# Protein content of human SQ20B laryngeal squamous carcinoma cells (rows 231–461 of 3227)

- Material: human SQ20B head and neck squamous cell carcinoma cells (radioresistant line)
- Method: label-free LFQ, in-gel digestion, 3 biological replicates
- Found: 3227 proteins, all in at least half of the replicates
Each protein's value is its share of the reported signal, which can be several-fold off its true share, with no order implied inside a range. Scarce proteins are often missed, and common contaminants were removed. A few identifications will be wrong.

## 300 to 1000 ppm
Actin-related protein 3 (ACTR3) [P61158]; Adenosylhomocysteinase (AHCY) [P23526]; Activator of 90 kDa heat shock protein ATPase homolog 1 (AHSA1) [O95433]; Aminoacyl tRNA synthase complex-interacting multifunctional protein 1 (AIMP1) [Q12904]; THO complex subunit 4 (ALYREF) [E9PB61]; DNA repair nuclease/redox regulator APEX1 (APEX1) [P27695]; ADP-ribosylation factor 4 (ARF4) [P18085]; Rho GDP-dissociation inhibitor 1 (ARHGDIA) [P52565]; Rho GDP-dissociation inhibitor 2 (ARHGDIB) [P52566]; ADP-ribosylation factor-like protein 6-interacting protein 1 (ARL6IP1) [H3BN98]; Sodium/potassium-transporting ATPase subunit alpha-1 (ATP1A1) [P05023]; ATP synthase peripheral stalk subunit OSCP, mitochondrial (ATP5PO) [P48047]; Complement component 1 Q subcomponent-binding protein, mitochondrial (C1QBP) [Q07021]; CAD protein (CAD) [F8VPD4]; Calmodulin (CALM1) [E7ETZ0]; Adenylyl cyclase-associated protein 1 (CAP1) [Q01518]; Calpain-1 catalytic subunit (CAPN1) [P07384]; Calpain small subunit 1 (CAPNS1) [P04632]; F-actin-capping protein subunit alpha-1 (CAPZA1) [P52907]; Calpastatin (CAST) [P20810]; Caveolin-1 (CAV1) [Q03135]; Caveolae-associated protein 1 (CAVIN1) [Q6NZI2]; Chromobox protein homolog 3 (CBX3) [Q13185].
T-complex protein 1 subunit eta (CCT7) [Q99832]; Cell division control protein 42 homolog (CDC42) [P60953]; Protein CDV3 homolog (CDV3) [Q9UKY7]; Charged multivesicular body protein 4b (CHMP4B) [Q9H444]; Cytoskeleton-associated protein 4 (CKAP4) [Q07065]; Clathrin light chain B (CLTB) [P09497]; CCHC-type zinc finger nucleic acid binding protein (CNBP) [P62633]; Calponin-3 (CNN3) [Q15417]; Catechol O-methyltransferase (COMT) [P21964]; Coatomer subunit beta (COPB1) [P53618]; Coatomer subunit gamma-1 (COPG1) [Q9Y678]; Coactosin-like protein (COTL1) [Q14019]; Citrate synthase (CS) [B4DJV2]; Cold shock domain-containing protein E1 (CSDE1) [O75534]; D-dopachrome decarboxylase (DDT) [P30046]; Nucleolar RNA helicase 2 (DDX21) [Q9NR30]; Spliceosome RNA helicase DDX39B (DDX39B) [Q13838]; ATP-dependent RNA helicase A (DHX9) [Q08211]; Protein diaphanous homolog 1 (DIAPH1) [A0A0G2JH68]; Dynamin-1-like protein (DNM1L) [O00429]; Dipeptidyl peptidase 3 (DPP3) [G3V1D3]; Desmoplakin (DSP) [P15924]; Deoxyuridine 5'-triphosphate nucleotidohydrolase, mitochondrial (DUT) [P33316].
Early endosome antigen 1 (EEA1) [Q15075]; EF-hand domain-containing protein D2 (EFHD2) [Q96C19]; EH domain-containing protein 1 (EHD1) [A0A024R571]; Eukaryotic translation initiation factor 2 subunit 1 (EIF2S1) [P05198]; Eukaryotic translation initiation factor 2 subunit 2 (EIF2S2) [P20042]; Eukaryotic translation initiation factor 2 subunit 3 (EIF2S3) [P41091]; Eukaryotic translation initiation factor 3 subunit B (EIF3B) [P55884]; Eukaryotic translation initiation factor 3 subunit C (EIF3C) [Q99613]; Eukaryotic translation initiation factor 3 subunit G (EIF3G) [O75821]; Eukaryotic translation initiation factor 3 subunit J (EIF3J) [O75822]; Eukaryotic translation initiation factor 5B (EIF5B) [A0A087WUT6]; Bifunctional glutamate/proline--tRNA ligase (EPRS1) [P07814]; Electron transfer flavoprotein subunit alpha, mitochondrial (ETFA) [P13804]; Tissue factor (F3) [P13726]; Flap endonuclease 1 (FEN1) [P39748]; Fumarate hydratase, mitochondrial (FH) [P07954]; Four and a half LIM domains protein 2 (FHL2) [J3KNW4]; Peptidyl-prolyl cis-trans isomerase FKBP4 (FKBP4) [Q02790]; Ferritin heavy chain (FTH1) [P02794]; Far upstream element-binding protein 1 (FUBP1) [Q96AE4]; Glucose-6-phosphate 1-dehydrogenase (G6PD) [P11413]; Glycine--tRNA ligase (GARS1) [P41250]; Trifunctional purine biosynthetic protein adenosine-3 (GART) [P22102].
Stalled ribosome sensor GCN1 (GCN1) [Q92616]; Rab GDP dissociation inhibitor beta (GDI2) [P50395]; Glutaredoxin-3 (GLRX3) [O76003]; Glutamate dehydrogenase 1, mitochondrial (GLUD1) [P00367]; GMP synthase [glutamine-hydrolyzing] (GMPS) [P49915]; Aspartate aminotransferase, cytoplasmic (GOT1) [P17174]; GrpE protein homolog 1, mitochondrial (GRPEL1) [Q9HAV7]; Glutathione S-transferase omega-1 (GSTO1) [P78417]; Histone H2A type 2-C (H2AC20) [Q16777]; Histone H3.1 (H3C1) [P68431]; Trifunctional enzyme subunit alpha, mitochondrial (HADHA) [P40939]; Hepatoma-derived growth factor (HDGF) [P51858]; Adenosine 5'-monophosphoramidase HINT1 (HINT1) [P49773]; Heterogeneous nuclear ribonucleoprotein A3 (HNRNPA3) [P51991]; Heterogeneous nuclear ribonucleoprotein F (HNRNPF) [P52597]; Heterogeneous nuclear ribonucleoprotein H3 (HNRNPH3) [P31942]; Heterogeneous nuclear ribonucleoprotein L (HNRNPL) [P14866]; Heterogeneous nuclear ribonucleoprotein M (HNRNPM) [P52272]; Hypoxanthine-guanine phosphoribosyltransferase (HPRT1) [P00492]; Putative heat shock protein HSP 90-beta 2 (HSP90AB2P) [Q58FF8]; Heat shock 70 kDa protein 4 (HSPA4) [P34932]; 10 kDa heat shock protein, mitochondrial (HSPE1) [P61604]; Hypoxia up-regulated protein 1 (HYOU1) [A0A087X054].
Isoleucine--tRNA ligase, cytoplasmic (IARS1) [P41252]; Interleukin enhancer-binding factor 2 (ILF2) [B4DY09]; Importin-7 (IPO7) [O95373]; Integrin beta-4 (ITGB4) [P16144]; Lysine--tRNA ligase (KARS1) [Q15046]; Far upstream element-binding protein 2 (KHSRP) [A0A087WTP3]; Kinesin-1 heavy chain (KIF5B) [P33176]; Kinectin (KTN1) [Q86UP2]; LIM and SH3 domain protein 1 (LASP1) [Q14847]; Galectin-3 (LGALS3) [P17931]; Microtubule-associated protein RP/EB family member 1 (MAPRE1) [Q15691]; Myristoylated alanine-rich C-kinase substrate (MARCKS) [A0A087WZH7]; Methionine--tRNA ligase, cytoplasmic (MARS1) [P56192]; S-adenosylmethionine synthase isoform type-2 (MAT2A) [P31153]; Matrin-3 (MATR3) [A8MXP9]; DNA replication licensing factor MCM7 (MCM7) [P33993]; Mitofusin-2 (MFN2) [O95140]; Macrophage migration inhibitory factor (MIF) [P14174]; Myb-binding protein 1A (MYBBP1A) [Q9BQG0]; Myosin regulatory light chain 12A (MYL12A) [J3QRS3]; Nicotinamide phosphoribosyltransferase (NAMPT) [P43490]; Nuclear autoantigenic sperm protein (NASP) [P49321]; Negative elongation factor E (NELFE) [P18615].
Protein Niban 2 (NIBAN2) [Q96TA1]; Nucleolar and coiled-body phosphoprotein 1 (NOLC1) [Q14978]; Non-POU domain-containing octamer-binding protein (NONO) [Q15233]; Nuclear migration protein nudC (NUDC) [Q9Y266]; Cleavage and polyadenylation specificity factor subunit 5 (NUDT21) [O43809]; Ornithine aminotransferase, mitochondrial (OAT) [P04181]; Obg-like ATPase 1 (OLA1) [J3KQ32]; Ubiquitin thioesterase OTUB1 (OTUB1) [J3KR44]; Bifunctional phosphoribosylaminoimidazole carboxylase/phosphoribosylaminoimidazole succinocarboxamide synthetase (PAICS) [P22234]; Poly(rC)-binding protein 1 (PCBP1) [Q15365]; Programmed cell death 6-interacting protein (PDCD6IP) [Q8WUM4]; Protein disulfide-isomerase A4 (PDIA4) [P13667]; Membrane-associated progesterone receptor component 1 (PGRMC1) [O00264]; Phosphatidylinositol transfer protein beta isoform (PITPNB) [A0A0A0MSW4]; Phosphoinositide phospholipase C (PLCL2) [H7C276]; Periplakin (PPL) [K7EKI8]; Protein phosphatase 1G (PPM1G) [O15355]; Serine/threonine-protein phosphatase PP1-alpha catalytic subunit (PPP1CA) [P62136]; Peroxiredoxin-2 (PRDX2) [P32119]; Thioredoxin-dependent peroxide reductase, mitochondrial (PRDX3) [P30048]; Glucosidase 2 subunit beta (PRKCSH) [K7ELL7]; Pre-mRNA-processing factor 19 (PRPF19) [Q9UMS4]; Phosphoserine aminotransferase (PSAT1) [Q9Y617].
Proteasome subunit alpha type (PSMA2) [A0A024RA52]; Proteasome subunit alpha type-3 (PSMA3) [P25788]; Proteasome subunit alpha type (PSMA6) [G3V5Z7]; Proteasome subunit alpha type-7 (PSMA7) [O14818]; Proteasome subunit beta type-7 (PSMB7) [Q99436]; 26S proteasome regulatory subunit 4 (PSMC1) [P62191]; 26S proteasome regulatory subunit 7 (PSMC2) [P35998]; 26S protease regulatory subunit 6A (PSMC3) [R4GNH3]; 26S proteasome regulatory subunit 6B (PSMC4) [P43686]; 26S proteasome regulatory subunit 8 (PSMC5) [P62195]; 26S protease regulatory subunit 10B (PSMC6) [A0A087X2I1]; 26S proteasome non-ATPase regulatory subunit 11 (PSMD11) [O00231]; 26S proteasome non-ATPase regulatory subunit 7 (PSMD7) [P51665]; Proteasome activator complex subunit 1 (PSME1) [Q06323]; Proteasome activator complex subunit 2 (PSME2) [A0A087X1Z3]; Proteasome activator complex subunit 3 (PSME3) [P61289]; Glycogen phosphorylase, liver form (PYGL) [P06737]; Ras-related protein Rab-11B (RAB11B) [Q15907]; Ras-related protein Rab-1A (RAB1A) [P62820]; Ras-related protein Rab-7a (RAB7A) [P51149]; Ras-related C3 botulinum toxin substrate 1 (RAC1) [P63000]; UV excision repair protein RAD23 homolog B (RAD23B) [P54727]; Ras-related protein Rap-1b (RAP1B) [P61224].
Arginine--tRNA ligase, cytoplasmic (RARS1) [P54136]; Reticulocalbin-1 (RCN1) [Q15293]; Transforming protein RhoA (RHOA) [P61586]; Large ribosomal subunit protein uL1 (RPL10A) [P62906]; 60S ribosomal protein L18a (RPL18A) [M0R117]; Large ribosomal subunit protein eL21 (RPL21) [P46778]; Large ribosomal subunit protein uL24 (RPL26) [P61254]; Large ribosomal subunit protein eL27 (RPL27) [P61353]; Large ribosomal subunit protein eL28 (RPL28) [P46779]; Large ribosomal subunit protein eL29 (RPL29) [P47914]; Large ribosomal subunit protein uL3 (RPL3) [P39023]; 60S ribosomal protein L32 (RPL32) [D3YTB1]; Large ribosomal subunit protein eL36 (RPL36) [Q9Y3U8]; Large ribosomal subunit protein uL18 (RPL5) [P46777]; 60S ribosomal protein L9 (RPL9) [Q53Z07]; Dolichyl-diphosphooligosaccharide--protein glycosyltransferase subunit 1 (RPN1) [P04843]; Protein RPS10-NUDT3 (RPS10-NUDT3) [S4R435]; 40S ribosomal protein S15 (RPS15) [K7ELC2]; Small ribosomal subunit protein uS10 (RPS20) [P60866]; Small ribosomal subunit protein uS12 (RPS23) [P62266]; 40S ribosomal protein S24 (RPS24) [E7ETK0]; Small ribosomal subunit protein eS26 (RPS26) [P62854]; Small ribosomal subunit protein eS6 (RPS6) [P62753].
Ribosome-binding protein 1 (RRBP1) [Q9P2E9]; Reticulon (RTN4) [F8W914]; RNA transcription, translation and transport factor protein (RTRAF) [Q9Y224]; Protein S100-A2 (S100A2) [P29034]; Serine--tRNA ligase, cytoplasmic (SARS) [Q5T5C7]; Serpin H1 (SERPINH1) [P50454]; Splicing factor 3B subunit 1 (SF3B1) [O75533]; Splicing factor 3B subunit 2 (SF3B2) [Q13435]; Splicing factor, proline- and glutamine-rich (SFPQ) [P23246]; Splicing factor, suppressor of white-apricot homolog (SFSWAP) [Q12872]; Large neutral amino acids transporter small subunit 1 (SLC7A5) [Q01650]; STE20-like serine/threonine-protein kinase (SLK) [Q9H2G2]; Staphylococcal nuclease domain-containing protein 1 (SND1) [Q7KZF4]; U2 small nuclear ribonucleoprotein A' (SNRPA1) [P09661]; Small nuclear ribonucleoprotein Sm D3 (SNRPD3) [P62318]; Superoxide dismutase [Cu-Zn] (SOD1) [P00441]; Serine/arginine-rich splicing factor 6 (SRSF6) [Q13247]; Lupus La protein (SSB) [P05455]; FACT complex subunit SSRP1 (SSRP1) [Q08945]; Hsc70-interacting protein (ST13) [P50502]; Serine-threonine kinase receptor-associated protein (STRAP) [Q9Y3F4]; Transaldolase (TALDO1) [P37837]; Threonine--tRNA ligase 1, cytoplasmic (TARS1) [P26639].
Transcription elongation factor B polypeptide 2 (TCEB2) [B8ZZU8]; Treacle protein (TCOF1) [Q13428]; T-complex protein 1 subunit alpha (TCP1) [P17987]; Transcription factor AP-4 (TFAP4) [Q01664]; Tight junction protein ZO-1 (TJP1) [G3V1L9]; Tight junction protein 2 (TJP2) [Q9UDY2]; Thioredoxin-related transmembrane protein 1 (TMX1) [Q9H3N1]; Transcription intermediary factor 1-beta (TRIM28) [Q13263]; Translin (TSN) [E9PGT1]; Tubulin alpha-1C chain (TUBA1C) [F5H5D3]; Thioredoxin domain-containing protein 5 (TXNDC5) [Q86UY0]; Thioredoxin reductase 1, cytoplasmic (TXNRD1) [A0A087WSW9]; Ubiquitin-conjugating enzyme E2 K (UBE2K) [P61086]; Ubiquitin-conjugating enzyme E2 N (UBE2N) [P61088]; Ubiquitin carboxyl-terminal hydrolase isozyme L3 (UCHL3) [P15374]; Vesicle-associated membrane protein-associated protein B/C (VAPB) [O95292]; Vacuolar protein sorting-associated protein 35 (VPS35) [Q96QK1]; Tryptophan--tRNA ligase, cytoplasmic (WARS1) [P23381]; WD repeat-containing protein 1 (WDR1) [O75083]; Exportin-1 (XPO1) [O14980]; Tyrosine--tRNA ligase, cytoplasmic (YARS1) [P54577]; Y-box-binding protein 3 (YBX3) [P16989]; 14-3-3 protein gamma (YWHAG) [P61981].
14-3-3 protein eta (YWHAH) [Q04917].